Succinate--CoA ligase (SUCLA2) in Gallus gallus [Q5F3B9]

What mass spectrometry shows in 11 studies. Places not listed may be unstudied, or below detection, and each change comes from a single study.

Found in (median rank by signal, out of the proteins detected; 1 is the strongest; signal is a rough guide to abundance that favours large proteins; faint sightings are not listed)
- breast muscle	#190 of 840 (2 studies, 170 to 220)
- chondrogenic micromass culture	#800 of 5900 (1 study)
- brain	#840 of 6300 (1 study)
- bursa of Fabricius (Gallus gallus with Reticuloendotheliosis virus)	#1200 of 5600 (1 study)
- DT40 cells	#1200 of 5100 (2 studies)
- embryonic fibroblasts	#1100 of 2300 (1 study)
- midbrain	#1800 of 5800 (1 study)

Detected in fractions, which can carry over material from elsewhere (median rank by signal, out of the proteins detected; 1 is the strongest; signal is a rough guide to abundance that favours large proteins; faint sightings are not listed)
- pectoralis major muscle, sarcoplasmic reticulum	#310 of 1700 (1 study)

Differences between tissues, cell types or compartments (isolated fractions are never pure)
- Gallus gallus embryo cells; migrasomes (trypsin) vs cell body: 1.9x higher (n=2)